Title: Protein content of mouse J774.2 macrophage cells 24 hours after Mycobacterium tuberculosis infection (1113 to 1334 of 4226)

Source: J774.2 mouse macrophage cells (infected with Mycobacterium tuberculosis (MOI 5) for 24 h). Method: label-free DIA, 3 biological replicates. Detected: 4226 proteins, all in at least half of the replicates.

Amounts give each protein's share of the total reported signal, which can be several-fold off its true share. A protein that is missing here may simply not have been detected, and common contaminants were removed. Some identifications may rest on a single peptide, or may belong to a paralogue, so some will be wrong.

rank	symbol	protein_name	abundance (ppm)
1113	Tjp2	Tight junction protein 2	140
1114	Hmgn5	High mobility group nucleosome-binding domain-containing protein 5	140
1115	Ankfy1	Rabankyrin-5	140
1116	Eif3h	Eukaryotic translation initiation factor 3 subunit H	140
1117	Metap2	Methionine aminopeptidase 2	140
1118	Usp19	Ubiquitin carboxyl-terminal hydrolase 19	140
1119	Spcs2	Signal peptidase complex subunit 2	140
1120	Rps27l	Small ribosomal subunit protein eS27-like	140
1121	Zranb2	Zinc finger Ran-binding domain-containing protein 2	140
1122	Hdlbp	Vigilin	140
1123	Gtpbp4	GTP-binding protein 4	140
1124	Kpna6	Importin subunit alpha-7	140
1125	Ciapin1	Anamorsin	140
1126	Suclg2	Succinate--CoA ligase [GDP-forming] subunit beta, mitochondrial	140
1127	Ap1m1	AP-1 complex subunit mu-1	140
1128	Ndufa10	NADH dehydrogenase [ubiquinone] 1 alpha subcomplex subunit 10, mitochondrial	140
1129	Nop58	Nucleolar protein 58	140
1130	Sugt1	Protein SGT1 homolog	140
1131	Usp39	Ubiquitin carboxyl-terminal hydrolase 39	130
1132	Snrnp200	U5 small nuclear ribonucleoprotein 200 kDa helicase	130
1133	Aip	AH receptor-interacting protein	130
1134	Necap1	Adaptin ear-binding coat-associated protein 1	130
1135	Cd74	H-2 class II histocompatibility antigen gamma chain	130
1136	Cyba	Cytochrome b-245 light chain	130
1137	Cers2	Ceramide synthase 2	130
1138	Erp44	Endoplasmic reticulum resident protein 44	130
1139	Lman2	Vesicular integral-membrane protein VIP36	130
1140	Pmm2	Phosphomannomutase 2	130
1141	Tra2b	Transformer-2 protein homolog beta	130
1142	Ndufc2	NADH dehydrogenase [ubiquinone] 1 subunit C2	130
1143	Arhgef1	Rho guanine nucleotide exchange factor 1	130
1144	Trmt112	Multifunctional methyltransferase subunit TRM112-like protein	130
1145	Alcam	CD166 antigen	130
1146	Pycard	Apoptosis-associated speck-like protein containing a CARD	130
1147	Gng2	Guanine nucleotide-binding protein G(I)/G(S)/G(O) subunit gamma-2	130
1148	Dhcr7	7-dehydrocholesterol reductase	130
1149	Msh6	DNA mismatch repair protein Msh6	130
1150	Sf3a1	Splicing factor 3A subunit 1	130
1151	Chmp5	Charged multivesicular body protein 5	130
1152	Fxn	Frataxin, mitochondrial	130
1153	Wasf2	Actin-binding protein WASF2	130
1154	Hsd17b10	3-hydroxyacyl-CoA dehydrogenase type-2	130
1155	Rbm8a	RNA-binding protein 8A	130
1156	Gfus	GDP-L-fucose synthase	130
1157	Snrpf	Small nuclear ribonucleoprotein F	130
1158	Hadhb	Trifunctional enzyme subunit beta, mitochondrial	130
1159	Pes1	Pescadillo homolog	130
1160	Sf3a3	Splicing factor 3A subunit 3	130
1161	Gclc	Glutamate--cysteine ligase catalytic subunit	130
1162	Atp6v0d1	V-type proton ATPase subunit d 1	130
1163	Ripk3	Receptor-interacting serine/threonine-protein kinase 3	130
1164	Zmpste24	CAAX prenyl protease 1 homolog	130
1165	Mtdh	Protein LYRIC	130
1166	Pmvk	Phosphomevalonate kinase	130
1167	Wdr26	WD repeat-containing protein 26	130
1168	Ddx18	ATP-dependent RNA helicase DDX18	130
1169	Rdh11	Retinol dehydrogenase 11	130
1170	Uso1	General vesicular transport factor p115	130
1171	Dock2	Dedicator of cytokinesis protein 2	130
1172	Smc1a	Structural maintenance of chromosomes protein 1A	130
1173	Rrp15	RRP15-like protein	130
1174	Rab18	Ras-related protein Rab-18	130
1175	Eci1	Enoyl-CoA delta isomerase 1, mitochondrial	130
1176	Oas3	2'-5'-oligoadenylate synthase 3	130
1177	Gfm1	Elongation factor G, mitochondrial	130
1178	Nrdc	Nardilysin	130
1179	Ndufb4	NADH dehydrogenase [ubiquinone] 1 beta subcomplex subunit 4	130
1180	Tsn	Translin	130
1181	Gatm	Glycine amidinotransferase, mitochondrial	130
1182	Crocc	Rootletin	130
1183	Acadm	Medium-chain specific acyl-CoA dehydrogenase, mitochondrial	130
1184	Ptgr1	Prostaglandin reductase 1	130
1185	R3hcc1l	Coiled-coil domain-containing protein R3HCC1L	130
1186	Ap2s1	AP-2 complex subunit sigma	130
1187	Ap1g1	AP-1 complex subunit gamma-1	130
1188	Snrpa1	U2 small nuclear ribonucleoprotein A'	130
1189	Slc6a6	Sodium- and chloride-dependent taurine transporter	130
1190	Marcksl1	MARCKS-related protein	120
1191	Aldh16a1	Aldehyde dehydrogenase family 16 member A1	120
1192	Srp68	Signal recognition particle subunit SRP68	120
1193	Rpa2	Replication protein A 32 kDa subunit	120
1194	Atp6v1h	V-type proton ATPase subunit H	120
1195	Nomo1	BOS complex subunit NOMO1	120
1196	Ddx46	Probable ATP-dependent RNA helicase DDX46	120
1197	Chmp1b1	Charged multivesicular body protein 1B1	120
1198	Skic8	Superkiller complex protein 8	120
1199	Hexa	Beta-hexosaminidase subunit alpha	120
1200	Dync1li1	Cytoplasmic dynein 1 light intermediate chain 1	120
1201	Ufc1	Ubiquitin-fold modifier-conjugating enzyme 1	120
1202	Cnbp	CCHC-type zinc finger nucleic acid binding protein	120
1203	Tia1	Cytotoxic granule associated RNA binding protein TIA1	120
1204	Psmd7	26S proteasome non-ATPase regulatory subunit 7	120
1205	Ociad1	OCIA domain-containing protein 1	120
1206	Nasp	Nuclear autoantigenic sperm protein	120
1207	Rps19bp1	Active regulator of SIRT1	120
1208	Ilf2	Interleukin enhancer-binding factor 2	120
1209	Srp9	Signal recognition particle 9 kDa protein	120
1210	Mki67	Proliferation marker protein Ki-67	120
1211	Vsx2	Visual system homeobox 2	120
1212	Gatd3	Glutamine amidotransferase-like class 1 domain-containing protein 3, mitochondrial	120
1213	Wdr77	Methylosome protein WDR77	120
1214	Npm3	Nucleoplasmin-3	120
1215	Septin7	Septin-7	120
1216	Plcg2	1-phosphatidylinositol 4,5-bisphosphate phosphodiesterase gamma-2	120
1217	Hexb	Beta-hexosaminidase subunit beta	120
1218	Ap3b1	AP-3 complex subunit beta-1	120
1219	Ptrh2	Peptidyl-tRNA hydrolase 2, mitochondrial	120
1220	Nsdhl	Sterol-4-alpha-carboxylate 3-dehydrogenase, decarboxylating	120
1221	Cab39	Calcium-binding protein 39	120
1222	Tpd52l2	Tumor protein D54	120
1223	Nfkb1	Nuclear factor NF-kappa-B p105 subunit	120
1224	Nup155	Nuclear pore complex protein Nup155	120
1225	Rpa3	Replication protein A 14 kDa subunit	120
1226	Map4	Microtubule-associated protein 4	120
1227	Bclaf1	Bcl-2-associated transcription factor 1	120
1228	Lima1	LIM domain and actin-binding protein 1	120
1229	Tmsb4x	Thymosin beta-4	120
1230	Znf207	BUB3-interacting and GLEBS motif-containing protein ZNF207	120
1231	Eps15l1	Epidermal growth factor receptor substrate 15-like 1	120
1232	Ncstn	Nicastrin	120
1233	Ecpas	Proteasome adapter and scaffold protein ECM29	120
1234	Vps52	Vacuolar protein sorting-associated protein 52 homolog	120
1235	Arl6ip5	PRA1 family protein 3	120
1236	Map3k20	Mitogen-activated protein kinase kinase kinase 20	120
1237	Tlr13	Toll-like receptor 13	120
1238	Dnm1l	Dynamin-1-like protein	120
1239	Tmed5	Transmembrane emp24 domain-containing protein 5	120
1240	Sec31a	Protein transport protein Sec31A	120
1241	Gtf2b	Transcription initiation factor IIB	120
1242	Actr1a	Alpha-centractin	120
1243	Dynlrb1	Dynein light chain roadblock-type 1	120
1244	Cttn	Src substrate cortactin	120
1245	Sf1	Splicing factor 1	120
1246	Srp54	Signal recognition particle subunit SRP54	120
1247	Slc2a1	Solute carrier family 2, facilitated glucose transporter member 1	120
1248	Emd	Emerin	120
1249	Tmem43	Transmembrane protein 43	120
1250	Galnt2	Polypeptide N-acetylgalactosaminyltransferase 2	120
1251	Tbcb	Tubulin-folding cofactor B	120
1252	Lss	Lanosterol synthase	120
1253	Slc25a12	Electrogenic aspartate/glutamate antiporter SLC25A12, mitochondrial	120
1254	Cyp51a1	Lanosterol 14-alpha demethylase	120
1255	Pon3	Serum paraoxonase/lactonase 3	120
1256	Acadvl	Very long-chain specific acyl-CoA dehydrogenase, mitochondrial	120
1257	Mri1	Methylthioribose-1-phosphate isomerase	120
1258	Arl3	ADP-ribosylation factor-like protein 3	110
1259	Vps29	Vacuolar protein sorting-associated protein 29	110
1260	Rpl22l1	Ribosomal protein eL22-like 1	110
1261	Trappc3	Trafficking protein particle complex subunit 3	110
1262	Metap1	Methionine aminopeptidase 1	110
1263	Gigyf1	GRB10-interacting GYF protein 1	110
1264	Bpnt1	3'(2'),5'-bisphosphate nucleotidase 1	110
1265	Manf	Mesencephalic astrocyte-derived neurotrophic factor	110
1266	Dctn2	Dynactin subunit 2	110
1267	Asah1	Acid ceramidase	110
1268	Rexo2	Oligoribonuclease, mitochondrial	110
1269	Sec24a	Protein transport protein Sec24A	110
1270	Ptbp3	Polypyrimidine tract-binding protein 3	110
1271	Eif2ak2	Interferon-induced, double-stranded RNA-activated protein kinase	110
1272	Apobec1	C->U-editing enzyme APOBEC-1	110
1273	Cdk6	Cyclin-dependent kinase 6	110
1274	Ftl1	Ferritin light chain 1	110
1275	Cisd1	CDGSH iron-sulfur domain-containing protein 1	110
1276	Hat1	Histone acetyltransferase type B catalytic subunit	110
1277	Ifrd1	Interferon-related developmental regulator 1	110
1278	Nans	N-acetylneuraminate-9-phosphate synthase	110
1279	Lnpep	Leucyl-cystinyl aminopeptidase	110
1280	Ezr	Ezrin	110
1281	Tubgcp6	Gamma-tubulin complex component 6	110
1282	Ppp2r2a	Serine/threonine-protein phosphatase 2A 55 kDa regulatory subunit B alpha isoform	110
1283	Smc4	Structural maintenance of chromosomes protein 4	110
1284	Prkaca	cAMP-dependent protein kinase catalytic subunit alpha	110
1285	S100a10	Protein S100-A10	110
1286	Spcs1	Signal peptidase complex subunit 1	110
1287	Tmed2	Transmembrane emp24 domain-containing protein 2	110
1288	Smtn	Smoothelin	110
1289	Tcerg1	Transcription elongation regulator 1	110
1290	Fxr1	RNA-binding protein FXR1	110
1291	Ptpn1	Tyrosine-protein phosphatase non-receptor type 1	110
1292	Snx9	Sorting nexin-9	110
1293	Nop10	H/ACA ribonucleoprotein complex subunit 3	110
1294	Ubqln1	Ubiquilin-1	110
1295	Dazap1	DAZ-associated protein 1	110
1296	Pafah1b3	Platelet-activating factor acetylhydrolase IB subunit alpha1	110
1297	Uqcrh	Cytochrome b-c1 complex subunit 6, mitochondrial	110
1298	Picalm	Phosphatidylinositol-binding clathrin assembly protein	110
1299	Ndufs2	NADH dehydrogenase [ubiquinone] iron-sulfur protein 2, mitochondrial	110
1300	Pin1	Peptidyl-prolyl cis-trans isomerase NIMA-interacting 1	110
1301	Trnt1	CCA tRNA nucleotidyltransferase 1, mitochondrial	110
1302	Renbp	N-acylglucosamine 2-epimerase	110
1303	Prpsap2	Phosphoribosyl pyrophosphate synthase-associated protein 2	110
1304	Celf1	CUGBP Elav-like family member 1	110
1305	Mapk14	Mitogen-activated protein kinase 14	110
1306	Prps2	Ribose-phosphate pyrophosphokinase 2	110
1307	Letm1	Mitochondrial proton/calcium exchanger protein	110
1308	Rap2b	Ras-related protein Rap-2b	110
1309	Chchd4	Mitochondrial intermembrane space import and assembly protein 40	110
1310	Vma21	Vacuolar ATPase assembly integral membrane protein Vma21	110
1311	Luc7l	Putative RNA-binding protein Luc7-like 1	110
1312	Plp2	Proteolipid protein 2	110
1313	Ifi35	Interferon-induced 35 kDa protein homolog	110
1314	Rae1	mRNA export factor	110
1315	Plekho2	Pleckstrin homology domain-containing family O member 2	110
1316	Ghitm	Growth hormone-inducible transmembrane protein	110
1317	Ube2q1	Ubiquitin-conjugating enzyme E2 Q1	110
1318	Eef1e1	Eukaryotic translation elongation factor 1 epsilon-1	110
1319	Sgpl1	Sphingosine-1-phosphate lyase 1	110
1320	Ftsj3	pre-rRNA 2'-O-ribose RNA methyltransferase FTSJ3	110
1321	Tbc1d5	TBC1 domain family member 5	110
1322	Rfc4	Replication factor C subunit 4	110
1323	Msh2	DNA mismatch repair protein Msh2	110
1324	Nip7	60S ribosome subunit biogenesis protein NIP7 homolog	110
1325	Smarcc1	SWI/SNF complex subunit SMARCC1	110
1326	Lypla1	Acyl-protein thioesterase 1	110
1327	Bin1	Myc box-dependent-interacting protein 1	110
1328	Pabir1	P2R1A-PPP2R2A-interacting phosphatase regulator 1	110
1329	Myo1b	Unconventional myosin-Ib	110
1330	Adpgk	ADP-dependent glucokinase	110
1331	Ahcyl1	S-adenosylhomocysteine hydrolase-like protein 1	110
1332	Ndufs5	NADH dehydrogenase [ubiquinone] iron-sulfur protein 5	110
1333	Adsl	Adenylosuccinate lyase	110
1334	Golga2	Golgin subfamily A member 2	110